# Otc (Ornithine transcarbamylase, mitochondrial), Mus musculus [P11725]

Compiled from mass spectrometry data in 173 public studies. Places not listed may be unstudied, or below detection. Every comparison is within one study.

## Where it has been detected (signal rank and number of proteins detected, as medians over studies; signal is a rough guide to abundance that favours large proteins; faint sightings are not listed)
- hepatocytes  rank 26 of 3600 (6 studies, 17 to 270)
- liver  rank 48 of 4300 (100 studies, middle half 32 to 68)
- primary hepatocytes  rank 74 of 4900 (2 studies, 38 to 110)
- small intestine epithelium  rank 83 of 4200 (2 studies, 59 to 110)
- small intestine  rank 200 of 6000 (2 studies, 190 to 200)
- intestine  rank 360 of 6000 (4 studies, 140 to 1300)
- jejunum  rank 320 of 4500 (4 studies, 200 to 740)
- intestinal organoids  rank 410 of 4600 (3 studies, 220 to 1400)
- intestinal epithelial cells  rank 520 of 7300 (1 study)
- ileum  rank 300 of 1600 (3 studies, 260 to 460)
- large intestine  rank 700 of 7300 (1 study)
- proximal colon  rank 740 of 5900 (1 study)
- colon crypt stem cells  rank 400 of 1600 (1 study)
- liver sinusoidal endothelial cells  rank 800 of 6500 (1 study)
- colon epithelial cells  rank 780 of 5800 (4 studies, 480 to 1500)
- colon absorptive progenitor cells  rank 490 of 1600 (1 study)
- intestinal juice  rank 230 of 360 (1 study)
- ileum (Mus musculus with Schistosoma mansoni)  rank 440 of 1100 (1 study)
- calvaria  rank 970 of 4600 (1 study)
- colon epithelium (Mus musculus with Citrobacter rodentium)  rank 1300 of 6300 (1 study)
- distal colon  rank 1300 of 6000 (1 study)
- colon enterocytes  rank 650 of 1500 (1 study)
- Paneth cells  rank 1200 of 4600 (1 study)
- Paneth cells (Mus musculus with Salmonella enterica)  rank 1300 of 4600 (1 study)
- subcutaneous adipose tissue  rank 1500 of 6200 (2 studies, 1500 to 1600)
- cecum  rank 1300 of 4200 (1 study)
- quadriceps muscle  rank 1200 of 3100 (1 study)
- pelvis  rank 1600 of 6100 (1 study)
- colon secretory progenitor cells  rank 760 of 1100 (1 study)
- forearm bone  rank 1900 of 6400 (1 study)
- B cells  rank 1500 of 3400 (1 study)
- femur  rank 2300 of 6200 (1 study)
- epididymal white adipose tissue  rank 2200 of 5900 (2 studies, 2000 to 2500)
- visceral adipose tissue  rank 2400 of 6300 (2 studies, 1900 to 3000)
- intestinal crypts  rank 2000 of 3800 (2 studies)
- colon  rank 2300 of 4800 (7 studies, 1000 to 3500)
- reprogrammed hepatocytes  rank 2100 of 3800 (1 study)
- liver-recruited macrophages  rank 2300 of 4600 (1 study)
- fetal liver HSPCs  rank 2100 of 3300 (1 study)
- spleen  rank 3500 of 8400 (2 studies, 2400 to 4500)
- cortical neurons  rank 3200 of 6600 (2 studies, 2900 to 3600)
- peritoneal macrophages  rank 3600 of 6800 (1 study)
- ML-1 cells  rank 4100 of 7000 (1 study)
- lung  rank 4400 of 7900 (1 study)
- primary neurons  rank 4700 of 9200 (1 study)
- neuroblastoma tumor  rank 4500 of 8200 (2 studies, 3900 to 5100)
- stomach  rank 4900 of 7700 (1 study)
- brown adipose tissue  rank 5100 of 7900 (1 study)

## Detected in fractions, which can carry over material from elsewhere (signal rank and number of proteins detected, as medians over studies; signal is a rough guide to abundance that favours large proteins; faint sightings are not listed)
- liver, mitochondria  rank 13 of 1600 (9 studies, middle half 12 to 33)
- liver, cytoplasm  rank 27 of 6600 (1 study)
- liver, membranes  rank 54 of 3500 (1 study)
- primary hepatocytes, culture medium  rank 54 of 2900 (1 study)
- primary hepatocytes, insoluble fraction  rank 49 of 2200 (1 study)
- hepatocytes, culture medium  rank 48 of 1400 (1 study)
- liver, nuclear extract  rank 140 of 6500 (1 study)
- liver, nucleus  rank 190 of 2800 (1 study)
- intestinal organoids, mitochondria  rank 250 of 2700 (1 study)
- liver, post-nuclear supernatant  rank 330 of 3800 (1 study)
- liver, extracellular vesicles  rank 250 of 1400 (1 study)
- liver, extracellular matrix  rank 780 of 2800 (1 study)

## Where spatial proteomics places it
- mitochondrion  liver

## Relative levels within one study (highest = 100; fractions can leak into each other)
- liver mitochondria 100, heart mitochondria 2, brown adipose tissue mitochondria 1, kidney mitochondria 1
- liver 100, heart 32, skeletal muscle 31, lung 30, down to cerebellum 21
- liver 100, brain 11, kidney 7
- liver 100, brain 7, kidney 4
- liver 100, small intestine 12, large intestine 6

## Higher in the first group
- germ-free vs conventional microbiota [cecum of adult female C57BL/6J mice]: 2.1-fold (n=7)
- differentiated enterocyte-like state (Wnt inhibition with IWP-2) vs crypt-like state (Wnt stimulation with CHIR99021) [mini-gut organoids grown from mouse Lgr5+ intestinal stem cells in Matrigel]: 9.7-fold (n=3)
- differentiated enterocyte-like state (Wnt inhibition with IWP-2) vs crypt-like state (Wnt stimulation with CHIR99021) [culture medium of mini-gut organoids grown from mouse Lgr5+ intestinal stem cells]: 1.8-fold (n=2)
- differentiated (Wnt inhibition, IWP-2) vs crypt-like (Wnt stimulation, CHIR99021) [mini-gut organoids grown in Matrigel from mouse Lgr5+ intestinal stem cells]: 9.7-fold (n=3)
- NPLC0393 vs no NPLC0393, both with CCl4 [liver of male C57BL/6 mice]: 1.4-fold (n=3)
- 4 weeks vs 1 week of age [liver of C57BL/6J mice]: 2.7-fold (n=10)
- hepatocyte Tsc1 knockout with RagA GTP vs wild type [livers of adult female mice after 24 h fasting]: 1.4-fold (n=4)
- p62 T352A knock-in vs p62 wild type, both with hepatocyte Atg7 knockout [cytoplasmic fraction of livers from 3-month-old C57BL/6 mice]: 2.1-fold
- 24 h 2D culture of primary hepatocytes vs whole liver [primary hepatocytes isolated from liver of adult male C57BL/6NTac mice and 2D-cultured vs liver of adult male C57BL/6NTac mice]: 2.7-fold (n=8)

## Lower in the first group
- epithelial Dhps deletion vs floxed control, both infected with Citrobacter rodentium [isolated colonic epithelial cells of mice]: 9.5-fold (n=3)
- wild-type C. rodentium-attached cells (6 dpi) vs uninfected [EpCAM+ colonic epithelial cells sorted from distal colon of C57BL/6 mice]: 2.5-fold (n=3)
- CRM12 C. rodentium-attached cells (6 dpi) vs uninfected [EpCAM+ colonic epithelial cells sorted from distal colon of C57BL/6 mice]: 1.8-fold (n=3)
- treated vs untreated [distal colon of mice]: 3.6-fold (n=8)
- Hpb infection (day 14) vs naive, in mast cell ST2 cKO mice [duodenum of adult MCPT5Cre x ST2f/f mast cell ST2 conditional knockout mice]: 2.4-fold (n=4)
- wild-type Citrobacter rodentium infection vs uninfected [intestinal epithelial cells isolated from the colon of mice]: 1.6-fold (n=2)
- DEN-induced tumor vs nontumor tissue of DEN-treated mice [mitochondria isolated from liver of adult C3H/HeJ mice]: 1.7-fold (n=9)
- Apc/Smad4 intestinal cancer cachexia vs wild-type littermates, females [liver of C57BL/6N-background mice]: 1.7-fold (n=2)
- Apc/Smad4 intestinal cancer cachexia vs wild-type littermates, males [liver of C57BL/6N-background mice]: 2-fold (n=2)
- SEKI melanoma xenograft cachexia vs tumour-free controls, females [liver of BALB/c nude mice]: 1.6-fold (n=2)
- SEKI melanoma xenograft cachexia vs tumour-free controls, males [liver of BALB/c nude mice]: 1.3-fold (n=2)
- CCl4 vs olive oil control [liver of male C57BL/6 mice]: 1.4-fold (n=3)
- MYC-driven hepatocellular carcinoma (MYC on) vs normal liver (MYC off) [liver of LAP-tTA/tetO-MYC mice]: 15-fold (n=9)
- advanced NASH (fibrotic) vs normal [liver of mice]: 2.1-fold (n=8)
- liver-specific Lonp1 knockout vs wild type [liver of mice]: 2.7-fold (n=3)
- hepatocyte-specific Atg7 knockout vs control [cytoplasmic fraction of livers from 3-month-old C57BL/6 mice]: 1.7-fold
- treated vs untreated [proximal colon of mice]: 2.2-fold (n=8)

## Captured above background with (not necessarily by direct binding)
- BMAL1 pull-down vs IgG, nucleoplasmic fraction at ZT8 [pull-downs from nucleoplasmic fractions of livers of wild-type mice vs pull-downs from pooled nucleoplasmic and nucleolar fractions of livers of wild-type mice]: 2.1-fold (n=4)
- BMAL1 pull-down vs IgG, nucleoplasmic fraction at ZT20 [pull-downs from nucleoplasmic fractions of livers of wild-type mice vs pull-downs from pooled nucleoplasmic and nucleolar fractions of livers of wild-type mice]: 2.1-fold (n=4)

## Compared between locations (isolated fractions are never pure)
- secretory progenitors and deep crypt secretory cells vs stem cells [Mus musculus]: 3.4-fold lower (n=3)
- distal vs proximal colon epithelium [Mus musculus]: 2.2-fold lower (n=4)
- heart vs brown adipose tissue [Mus musculus mitochondria]: 2.9-fold higher (n=5)
- kidney vs liver [Mus musculus mitochondria]: 150-fold lower (n=5)
- kidney vs brain [Mus musculus]: 1.5-fold lower (n=2)
- kidney vs brain [Mus musculus]: 1.6-fold lower (n=2)
- kidney vs liver, ZT4 [Mus musculus nuclear extract]: 76-fold lower (n=3)
- kidney vs liver, ZT7 [Mus musculus nuclear extract]: 10-fold lower (n=3)
- kidney vs liver, ZT10 [Mus musculus nuclear extract]: 380-fold lower (n=3)
- liver vs heart [Mus musculus mitochondria]: 39-fold higher (n=5)
- lobule layer 8 vs lobule layer 1 [hepatocytes sorted by CD73 and E-cadherin from mouse liver]: 3.6-fold higher (n=5)
- liver vs kidney [Mus musculus]: 4-fold higher (n=4)
- liver vs brain [Mus musculus]: 9.4-fold higher (n=2)
- pericentric heterochromatin vs whole nuclei, liver [Mus musculus liver]: 320-fold lower (n=3)
- liver vs brain [Mus musculus]: 14-fold higher (n=2)
- lung vs liver, ZT7 [Mus musculus nuclear extract]: 250-fold lower (n=3)
- lung vs liver, ZT10 [Mus musculus nuclear extract]: quantified only in Liver ZT10 (n=3)
- epithelial cell-enriched fraction vs whole jejunum tissue [Mus musculus]: 2.5-fold higher (n=9)